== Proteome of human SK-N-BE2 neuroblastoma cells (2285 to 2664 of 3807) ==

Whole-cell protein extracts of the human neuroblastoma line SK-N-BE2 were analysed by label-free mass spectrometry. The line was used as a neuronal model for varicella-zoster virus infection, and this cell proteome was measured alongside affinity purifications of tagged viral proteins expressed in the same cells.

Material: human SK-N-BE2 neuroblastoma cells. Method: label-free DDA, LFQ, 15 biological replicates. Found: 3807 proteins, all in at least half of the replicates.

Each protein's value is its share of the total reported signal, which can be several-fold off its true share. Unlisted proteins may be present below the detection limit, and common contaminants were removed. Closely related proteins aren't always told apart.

rank	gene name	amount (ppm)	detected in
2285	TRMT1	26	15/15
2286	POLR1B	26	15/15
2287	POLR1G	26	15/15
2288	NOP14	26	15/15
2289	MRPS18B	26	14/15
2290	RIDA	26	15/15
2291	TP53I11	26	15/15
2292	AS3MT	26	15/15
2293	MAD1L1	26	15/15
2294	THOC3	26	13/15
2295	NDUFB3	26	15/15
2296	GSK3B	26	15/15
2297	TRMT1L	26	15/15
2298	ELP1	26	15/15
2299	ARFIP1	26	15/15
2300	SMAP	26	15/15
2301	NRCAM	26	15/15
2302	LSM1	26	15/15
2303	HAND2	26	15/15
2304	PTP4A2	26	15/15
2305	PCYOX1L	26	14/15
2306	PALLD	25	15/15
2307	TMEM119	25	15/15
2308	STAU2	25	15/15
2309	CLTB	25	14/15
2310	CDK12	25	14/15
2311	ACOT9	25	15/15
2312	STAT3	25	15/15
2313	LRRC40	25	15/15
2314	MMAB	25	14/15
2315	CENPB	25	15/15
2316	POLR2L	25	14/15
2317	CBFB	25	13/15
2318	ORC4	25	15/15
2319	MARK2	25	15/15
2320	PIK3C2A	25	15/15
2321	PCBP3	25	15/15
2322	ELMOD2	25	15/15
2323	NDRG3	25	15/15
2324	GPR50	25	15/15
2325	PAK1IP1	25	15/15
2326	UTP20	25	15/15
2327	RAB18	25	15/15
2328	TICAM2/TMED7	25	15/15
2329	VPS25	25	13/15
2330	SDAD1	25	14/15
2331	PCYT1A	25	15/15
2332	IST1	25	14/15
2333	ACADVL	25	15/15
2334	HTRA2	25	15/15
2335	RELA	25	15/15
2336	MRPL20	25	13/15
2337	AHCYL1	25	15/15
2338	MRPL33	25	15/15
2339	LRWD1	25	15/15
2340	CHD2	25	15/15
2341	SENP3	24	15/15
2342	TBRG4	24	15/15
2343	GTPBP10	24	15/15
2344	PREPL	24	15/15
2345	NDUFS2	24	15/15
2346	CAPN1	24	15/15
2347	KNOP1	24	15/15
2348	INCENP	24	15/15
2349	AKR7A2	24	15/15
2350	HLTF	24	15/15
2351	KIF20A	24	15/15
2352	PLOD3	24	15/15
2353	CDC42BPB	24	13/15
2354	UBA6	24	15/15
2355	SKIC2	24	15/15
2356	TES	24	15/15
2357	WDR77	24	15/15
2358	NSFL1C	24	15/15
2359	YIPF5	24	14/15
2360	PLPBP	24	15/15
2361	SFXN3	24	15/15
2362	DNAJA3	24	15/15
2363	MGME1	24	15/15
2364	PRMT6	24	11/15
2365	UBE2C	24	14/15
2366	PTK2	24	15/15
2367	NAGK	24	15/15
2368	DR1	24	13/15
2369	DCUN1D5	24	15/15
2370	ATP2B1/ATP2B4	24	15/15
2371	MRPL38	24	15/15
2372	MYCN	24	14/15
2373	TSR1	24	14/15
2374	ZMYM3	24	15/15
2375	UBAP2	24	15/15
2376	C12orf57	24	15/15
2377	SNAP91	24	15/15
2378	NFYC	24	15/15
2379	DNAJC19	24	15/15
2380	CSK	23	15/15
2381	LEMD2	23	15/15
2382	NOSIP	23	15/15
2383	ATAD1	23	15/15
2384	GTF2F2	23	15/15
2385	NAA25	23	15/15
2386	BPTF	23	15/15
2387	LCLAT1	23	15/15
2388	CTDSPL2	23	15/15
2389	POLR1D	23	15/15
2390	MBLAC2	23	15/15
2391	CUL4A	23	15/15
2392	CEND1	23	14/15
2393	CLEC16A	23	12/15
2394	GIT1	23	15/15
2395	APP	23	15/15
2396	DDX3Y	23	15/15
2397	SMYD3	23	15/15
2398	MRPL17	23	15/15
2399	GSTT2B/GSTT2	23	14/15
2400	RABL6	23	15/15
2401	MRPL40	23	12/15
2402	NKRF	23	15/15
2403	LIMCH1	23	13/15
2404	PLXNB2	23	15/15
2405	GIGYF2	23	15/15
2406	MAPK8	23	15/15
2407	WASF1	23	15/15
2408	UBE2Z	23	14/15
2409	NT5DC1	23	15/15
2410	SLK	23	9/15
2411	WAPL	23	15/15
2412	POLA2	23	15/15
2413	PHF3	23	15/15
2414	ATL2	23	15/15
2415	KRI1	23	15/15
2416	UBE4B	23	15/15
2417	OGFOD1	22	15/15
2418	MAP7D1	22	14/15
2419	MOV10	22	15/15
2420	DHX40	22	14/15
2421	CRACD	22	15/15
2422	S100A11	22	15/15
2423	PHF14	22	15/15
2424	UBA5	22	15/15
2425	CDKN2AIPNL	22	12/15
2426	RHOT2	22	15/15
2427	GNL1	22	15/15
2428	COIL	22	15/15
2429	CASK	22	15/15
2430	TRIM67	22	15/15
2431	ARF6	22	15/15
2432	CLGN	22	15/15
2433	GPATCH4	22	15/15
2434	LSS	22	15/15
2435	PDIA2	22	15/15
2436	PFDN4	22	12/15
2437	NVL	22	15/15
2438	SMCHD1	22	15/15
2439	NDUFA7	22	15/15
2440	NTHL1	22	15/15
2441	CDCA8	22	15/15
2442	CAMK2G	22	15/15
2443	NCS1	22	12/15
2444	PPIL4	21	15/15
2445	DDX41	21	15/15
2446	RALGAPA1	21	13/15
2447	BABAM1	21	15/15
2448	CENPC	21	15/15
2449	IPO4	21	15/15
2450	UBR5	21	15/15
2451	COQ6	21	15/15
2452	GFUS	21	15/15
2453	MRPL30	21	14/15
2454	CSNK1E	21	15/15
2455	POLDIP2	21	15/15
2456	PI4K2A	21	15/15
2457	PDLIM3	21	15/15
2458	GAMT	21	13/15
2459	RDH14	21	15/15
2460	RIOK1	21	14/15
2461	ASCC3	21	15/15
2462	BCL7A	21	14/15
2463	WAC	21	15/15
2464	CDC27	21	15/15
2465	ARL2	21	15/15
2466	RRP7A	21	15/15
2467	VPS28	21	15/15
2468	CAMK2D	21	14/15
2469	ATP5F1E/ATP5F1EP2	21	9/15
2470	ARHGEF10	21	14/15
2471	IAH1	21	15/15
2472	ZCCHC8	21	14/15
2473	TMEM263	21	15/15
2474	CCNB1	21	14/15
2475	THUMPD1	21	15/15
2476	RPS27L	21	13/15
2477	ANK3	21	15/15
2478	INTS14	21	15/15
2479	WDR26	21	15/15
2480	ATP6V0D1	21	14/15
2481	RNASEH2A	21	15/15
2482	PM20D2	21	15/15
2483	IFT27	20	15/15
2484	TIMM9	20	12/15
2485	FBXO22	20	15/15
2486	HTATSF1	20	15/15
2487	ARMC6	20	15/15
2488	NSD2	20	15/15
2489	GNG12	20	15/15
2490	VIRMA	20	15/15
2491	GNE	20	15/15
2492	MFF	20	13/15
2493	MLYCD	20	8/15
2494	TCF4	20	14/15
2495	DNAJC12	20	15/15
2496	AUP1	20	15/15
2497	DRG2	20	14/15
2498	BRCC3	20	15/15
2499	RPF1	20	14/15
2500	RAC3	20	15/15
2501	PRKAR2A	20	15/15
2502	TMA7/TMA7B	20	10/15
2503	IRGQ	20	15/15
2504	RRBP1	20	13/15
2505	MRRF	20	15/15
2506	RALA	20	15/15
2507	DHX33	20	15/15
2508	LIN7C/LIN7A	20	15/15
2509	POLB	20	13/15
2510	ZC2HC1A	20	15/15
2511	MRPL10	20	13/15
2512	POLD1	20	15/15
2513	MFN2	20	15/15
2514	TMEM214	20	15/15
2515	TRIP12	20	15/15
2516	AKR1C3	20	13/15
2517	FLYWCH2	20	15/15
2518	NOP9	20	15/15
2519	MRPL51	20	15/15
2520	MRPL23	20	15/15
2521	SEC11A	20	15/15
2522	PRKCA	20	15/15
2523	LSM7	20	10/15
2524	MRPL55	20	15/15
2525	VEZF1	20	15/15
2526	PPP1R8	20	15/15
2527	NDUFV3	20	15/15
2528	PSMG1	19	15/15
2529	CCDC43	19	12/15
2530	MBNL1	19	13/15
2531	SYTL4	19	15/15
2532	ZNF384	19	15/15
2533	UQCC2	19	14/15
2534	CHN1	19	14/15
2535	MCRIP1	19	12/15
2536	AIDA	19	15/15
2537	SYF2	19	12/15
2538	IGF2R	19	15/15
2539	TRIM24	19	15/15
2540	PDLIM1	19	15/15
2541	SEC62	19	15/15
2542	RBM7	19	15/15
2543	NUDCD2	19	15/15
2544	ZRANB2	19	15/15
2545	LRPAP1	19	15/15
2546	COPG2	19	15/15
2547	RACGAP1	19	15/15
2548	METTL13	19	15/15
2549	SLC2A1	19	12/15
2550	GINS2	19	15/15
2551	SCAF11	19	15/15
2552	MEMO1	19	15/15
2553	ABCD3	19	15/15
2554	MRPS30	19	15/15
2555	PARVA	19	15/15
2556	VPS45	19	15/15
2557	CAMKV	19	15/15
2558	CLPB	19	15/15
2559	LAMP2	19	15/15
2560	CLCC1	19	15/15
2561	CTSC	19	15/15
2562	TIMM8A	19	15/15
2563	FDFT1	19	15/15
2564	NIPSNAP3A	19	15/15
2565	ROCK2	19	15/15
2566	APIP	19	15/15
2567	TBC1D15	19	15/15
2568	FKBP7	19	13/15
2569	ANAPC7	19	15/15
2570	EIPR1	19	15/15
2571	GFM2	19	15/15
2572	PSMD10	19	14/15
2573	RSU1	18	15/15
2574	TMEM205	18	14/15
2575	ZYX	18	12/15
2576	KGD4	18	15/15
2577	TXNRD2	18	15/15
2578	SDE2	18	15/15
2579	FAM98A	18	14/15
2580	METTL3	18	15/15
2581	TBCC	18	15/15
2582	CORO1B	18	15/15
2583	SCPEP1	18	14/15
2584	DDRGK1	18	14/15
2585	LZIC	18	14/15
2586	SORL1	18	15/15
2587	MPRIP	18	12/15
2588	QKI	18	13/15
2589	GPATCH11	18	12/15
2590	POLD2	18	15/15
2591	IPO11	18	14/15
2592	UFSP2	18	15/15
2593	CPT2	18	15/15
2594	PHF6	18	15/15
2595	METTL1	18	15/15
2596	FLII	18	15/15
2597	INTS12	18	15/15
2598	DPH5	18	14/15
2599	PITRM1	18	15/15
2600	MIA3	18	15/15
2601	WNK1	18	15/15
2602	PDCL3	18	15/15
2603	ACTL6B	18	15/15
2604	AGFG1	18	14/15
2605	TIAM1	18	15/15
2606	NUP188	18	15/15
2607	SCCPDH	18	13/15
2608	COQ5	18	15/15
2609	MED23	18	10/15
2610	EXOSC1	18	15/15
2611	SYN1	18	15/15
2612	BAG2	18	15/15
2613	SEC61G	18	13/15
2614	FAM136A	18	12/15
2615	PHF10	18	12/15
2616	EIF4G3	18	13/15
2617	EED	18	15/15
2618	SPOUT1	18	15/15
2619	CERT1	18	15/15
2620	SYN2	17	14/15
2621	CLUH	17	15/15
2622	MRPS15	17	14/15
2623	NDUFB6	17	13/15
2624	SRSF4	17	15/15
2625	GTF2E1	17	14/15
2626	AKAP1	17	15/15
2627	ATP1A3	17	15/15
2628	ASPSCR1	17	14/15
2629	PLCB4	17	15/15
2630	DNPEP	17	14/15
2631	UBXN4	17	15/15
2632	CD2BP2	17	13/15
2633	ABT1	17	14/15
2634	RAB3D	17	15/15
2635	MYO18A	17	12/15
2636	MRPL50	17	15/15
2637	ERLIN1	17	15/15
2638	ILK	17	14/15
2639	CTPS2	17	15/15
2640	SMARCA1	17	15/15
2641	WASHC2A/WASHC2C	17	15/15
2642	TFB2M	17	15/15
2643	BRD7	17	15/15
2644	TSG101	17	15/15
2645	PPM1F	17	15/15
2646	CRK	17	14/15
2647	NEK9	17	14/15
2648	KLC4	17	15/15
2649	FMR1	17	15/15
2650	POGLUT1	17	11/15
2651	STRN	17	11/15
2652	SMPD4	17	15/15
2653	DCTN3	17	13/15
2654	RAB35	17	15/15
2655	RER1	17	14/15
2656	GABARAPL2	17	14/15
2657	EMSY	17	14/15
2658	SNX9	17	13/15
2659	SLC39A7	17	15/15
2660	B2M	17	12/15
2661	TRRAP	17	15/15
2662	NIPBL	17	15/15
2663	MED24	17	11/15
2664	COA4	17	14/15